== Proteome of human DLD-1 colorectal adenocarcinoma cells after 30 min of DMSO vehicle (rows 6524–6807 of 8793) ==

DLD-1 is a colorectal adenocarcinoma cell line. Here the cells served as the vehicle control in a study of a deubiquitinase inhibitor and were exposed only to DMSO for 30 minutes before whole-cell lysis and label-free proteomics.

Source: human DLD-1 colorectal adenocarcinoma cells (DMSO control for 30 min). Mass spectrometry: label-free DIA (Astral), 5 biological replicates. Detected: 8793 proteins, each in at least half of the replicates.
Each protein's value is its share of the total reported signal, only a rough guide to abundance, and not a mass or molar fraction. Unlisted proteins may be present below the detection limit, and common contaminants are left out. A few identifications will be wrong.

6524. WWC3	4 ppm
6525. ALAS1	4 ppm
6526. RFX5	4 ppm
6527. ATN1	4 ppm
6528. THUMPD2	4 ppm
6529. PLCB4	4 ppm
6530. TMEM63B	4 ppm
6531. PANK3	4 ppm
6532. PODXL2	4 ppm
6533. SPDL1	4 ppm
6534. EHBP1L1	4 ppm
6535. MEX3D	4 ppm
6536. SPINDOC	4 ppm
6537. ATRN	4 ppm
6538. SLC22A5	4 ppm
6539. ATG9A	4 ppm
6540. HDAC8	4 ppm
6541. TMEM9B	4 ppm
6542. NAA80	4 ppm
6543. TSPAN15	4 ppm
6544. MEX3C	4 ppm
6545. MAP4K3	4 ppm
6546. VASN	4 ppm
6547. ABITRAM	4 ppm
6548. CCM2	4 ppm
6549. PTOV1	4 ppm
6550. ZDHHC13	4 ppm
6551. UVRAG	4 ppm
6552. DTX2	4 ppm
6553. COMP	4 ppm
6554. SSX2IP	4 ppm
6555. PRR12	4 ppm
6556. CHTF8	4 ppm
6557. BCL9	3.9 ppm
6558. UHRF2	3.9 ppm
6559. BCAR3	3.9 ppm
6560. IRS2	3.9 ppm
6561. MBIP	3.9 ppm
6562. CUL7	3.9 ppm
6563. KAT5	3.9 ppm
6564. FLCN	3.9 ppm
6565. UBTD1	3.9 ppm
6566. PACC1	3.9 ppm
6567. CCDC138	3.9 ppm
6568. KLF5	3.9 ppm
6569. UMAD1	3.9 ppm
6570. CEP192	3.9 ppm
6571. CDC25C	3.9 ppm
6572. COX18	3.9 ppm
6573. MBNL2	3.9 ppm
6574. CYB5R4	3.9 ppm
6575. NHSL1	3.9 ppm
6576. HOXA13	3.9 ppm
6577. DNAJC6	3.9 ppm
6578. UBASH3B	3.9 ppm
6579. SYNJ1	3.9 ppm
6580. H1-4	3.9 ppm
6581. CYBA	3.9 ppm
6582. ARL15	3.9 ppm
6583. DYNC2I2	3.9 ppm
6584. PXMP2	3.9 ppm
6585. TMEM177	3.9 ppm
6586. GALNT12	3.9 ppm
6587. MNT	3.9 ppm
6588. FHIP1B	3.9 ppm
6589. CDC42EP4	3.9 ppm
6590. EEF1AKMT1	3.9 ppm
6591. SIK3	3.9 ppm
6592. LPCAT4	3.9 ppm
6593. ZBTB9	3.9 ppm
6594. TEX2	3.9 ppm
6595. ELF2	3.9 ppm
6596. PRR5	3.9 ppm
6597. CISD3	3.9 ppm
6598. PEDS1	3.9 ppm
6599. DOK1	3.9 ppm
6600. TMCO4	3.9 ppm
6601. PAFAH2	3.9 ppm
6602. CREB3L2	3.9 ppm
6603. CCSAP	3.8 ppm
6604. KANK2	3.8 ppm
6605. MX1	3.8 ppm
6606. RALGPS2	3.8 ppm
6607. RLF	3.8 ppm
6608. B3GALNT1	3.8 ppm
6609. TUBA1A	3.8 ppm
6610. C1orf52	3.8 ppm
6611. MRI1	3.8 ppm
6612. PAN3	3.8 ppm
6613. SH3BP5	3.8 ppm
6614. B4GALT3	3.8 ppm
6615. TOR3A	3.8 ppm
6616. SCNM1	3.8 ppm
6617. FAM174A	3.8 ppm
6618. SLC39A3	3.8 ppm
6619. ZBED5	3.8 ppm
6620. MAP2K7	3.8 ppm
6621. PNPLA8	3.8 ppm
6622. NCOA2	3.8 ppm
6623. TRAPPC2/TRAPPC2B	3.8 ppm
6624. SGO1	3.8 ppm
6625. NUDT6	3.8 ppm
6626. RNF34	3.8 ppm
6627. MARVELD1	3.8 ppm
6628. PRR14L	3.8 ppm
6629. MPZL2	3.8 ppm
6630. RECQL5	3.8 ppm
6631. EPHX2	3.8 ppm
6632. NUDT22	3.7 ppm
6633. EDEM1	3.7 ppm
6634. WDR37	3.7 ppm
6635. KLF16	3.7 ppm
6636. TBC1D1	3.7 ppm
6637. PPP1R13B	3.7 ppm
6638. GGT6	3.7 ppm
6639. IRS1	3.7 ppm
6640. RGL2	3.7 ppm
6641. CBLB	3.7 ppm
6642. TIMM22	3.7 ppm
6643. EFNB1	3.7 ppm
6644. DGLUCY	3.7 ppm
6645. CTBS	3.7 ppm
6646. ELK1	3.7 ppm
6647. ZNF618	3.7 ppm
6648. LIN54	3.7 ppm
6649. MTURN	3.7 ppm
6650. SUFU	3.7 ppm
6651. RBIS	3.7 ppm
6652. RNFT1	3.7 ppm
6653. SYT7	3.7 ppm
6654. GTF3A	3.7 ppm
6655. ALS2	3.7 ppm
6656. SAPCD2	3.7 ppm
6657. CLUAP1	3.7 ppm
6658. OGFOD2	3.7 ppm
6659. REV3L	3.7 ppm
6660. C4BPB	3.7 ppm
6661. NME6	3.7 ppm
6662. CDC42EP5	3.7 ppm
6663. CGREF1	3.7 ppm
6664. GAS6	3.7 ppm
6665. EAF1	3.7 ppm
6666. NADK	3.7 ppm
6667. DMXL2	3.7 ppm
6668. SH3BP2	3.7 ppm
6669. UPRT	3.7 ppm
6670. MAP4K2	3.7 ppm
6671. METAP1D	3.7 ppm
6672. DHDDS	3.6 ppm
6673. USP34	3.6 ppm
6674. DPAGT1	3.6 ppm
6675. FHIP1A	3.6 ppm
6676. ZNHIT1	3.6 ppm
6677. PEX16	3.6 ppm
6678. MBD4	3.6 ppm
6679. RAB34	3.6 ppm
6680. ETV6	3.6 ppm
6681. TXNDC11	3.6 ppm
6682. CABIN1	3.6 ppm
6683. CENPS	3.6 ppm
6684. TAF1A	3.6 ppm
6685. TBX3	3.6 ppm
6686. GPSM1	3.6 ppm
6687. TSR3	3.6 ppm
6688. NCBP2AS2	3.6 ppm
6689. ZNF280D	3.6 ppm
6690. PTP4A1	3.6 ppm
6691. UGCG	3.6 ppm
6692. AHCYL2	3.6 ppm
6693. EMP3	3.6 ppm
6694. POLR3G	3.6 ppm
6695. ZNF580	3.6 ppm
6696. TRIM2	3.6 ppm
6697. COL1A2	3.6 ppm
6698. TSC22D2	3.6 ppm
6699. RHBDF2	3.6 ppm
6700. RNF141	3.6 ppm
6701. JUNB	3.6 ppm
6702. RASA3	3.6 ppm
6703. SERPINB5	3.6 ppm
6704. TMEM237	3.6 ppm
6705. CERS5	3.6 ppm
6706. SEMA4C	3.6 ppm
6707. RCN3	3.6 ppm
6708. MAOA	3.6 ppm
6709. WEE1	3.6 ppm
6710. C2orf76	3.5 ppm
6711. MTRR	3.5 ppm
6712. ENTR1	3.5 ppm
6713. HECTD4	3.5 ppm
6714. SKI	3.5 ppm
6715. DOLPP1	3.5 ppm
6716. CEP20	3.5 ppm
6717. PLPP6	3.5 ppm
6718. RHOD	3.5 ppm
6719. TMEM260	3.5 ppm
6720. ABCB8	3.5 ppm
6721. STRADA	3.5 ppm
6722. RAD51	3.5 ppm
6723. MAST2	3.5 ppm
6724. MIS18BP1	3.5 ppm
6725. PKNOX1	3.5 ppm
6726. FGFR1OP2	3.5 ppm
6727. DCUN1D4	3.5 ppm
6728. CYTH3	3.5 ppm
6729. SGMS2	3.5 ppm
6730. DGCR2	3.5 ppm
6731. SCAI	3.5 ppm
6732. SMG7	3.5 ppm
6733. PLAU	3.5 ppm
6734. PHF20	3.5 ppm
6735. TK2	3.5 ppm
6736. IFT140	3.5 ppm
6737. SLC30A6	3.5 ppm
6738. CASP10	3.5 ppm
6739. METTL9	3.5 ppm
6740. PIAS3	3.5 ppm
6741. KANSL2	3.5 ppm
6742. MCRIP2	3.5 ppm
6743. RNF41	3.5 ppm
6744. ENTPD5	3.5 ppm
6745. LPIN3	3.5 ppm
6746. MTRFR	3.5 ppm
6747. RNF5	3.5 ppm
6748. RNPC3	3.5 ppm
6749. SWSAP1	3.5 ppm
6750. CNOT6L	3.5 ppm
6751. FURIN	3.5 ppm
6752. KIF13A	3.5 ppm
6753. ELL	3.5 ppm
6754. KRIT1	3.5 ppm
6755. CD164	3.5 ppm
6756. MLXIP	3.4 ppm
6757. KDM3A	3.4 ppm
6758. WDR20	3.4 ppm
6759. SYS1	3.4 ppm
6760. MBOAT2	3.4 ppm
6761. KCTD15	3.4 ppm
6762. KCTD10	3.4 ppm
6763. DCUN1D3	3.4 ppm
6764. ZNRF3	3.4 ppm
6765. IFT56	3.4 ppm
6766. NUDT12	3.4 ppm
6767. STK16	3.4 ppm
6768. TMEM131L	3.4 ppm
6769. ZMIZ2	3.4 ppm
6770. ABRAXAS1	3.4 ppm
6771. KBTBD2	3.4 ppm
6772. ENPP5	3.4 ppm
6773. HENMT1	3.4 ppm
6774. TLCD1	3.4 ppm
6775. SPRYD3	3.4 ppm
6776. PDK2	3.4 ppm
6777. MANBAL	3.4 ppm
6778. WDR25	3.4 ppm
6779. TDP1	3.4 ppm
6780. YJU2B	3.4 ppm
6781. KLHDC3	3.4 ppm
6782. BACH1	3.4 ppm
6783. SAMD4A	3.4 ppm
6784. NUAK2	3.4 ppm
6785. JPH1	3.4 ppm
6786. BRPF1	3.4 ppm
6787. NPAT	3.4 ppm
6788. MBTPS1	3.4 ppm
6789. CPNE2	3.4 ppm
6790. GABPB1	3.4 ppm
6791. ING2	3.4 ppm
6792. ZKSCAN4	3.4 ppm
6793. PRELID1	3.4 ppm
6794. NOL4L	3.4 ppm
6795. RNF121	3.4 ppm
6796. SH3YL1	3.4 ppm
6797. DOLK	3.4 ppm
6798. GPBP1	3.4 ppm
6799. CLSPN	3.4 ppm
6800. DDX11L8	3.4 ppm
6801. EXT1	3.3 ppm
6802. ZFYVE27	3.3 ppm
6803. MKNK1	3.3 ppm
6804. KANSL1	3.3 ppm
6805. B4GALT4	3.3 ppm
6806. MARVELD2	3.3 ppm
6807. RERE	3.3 ppm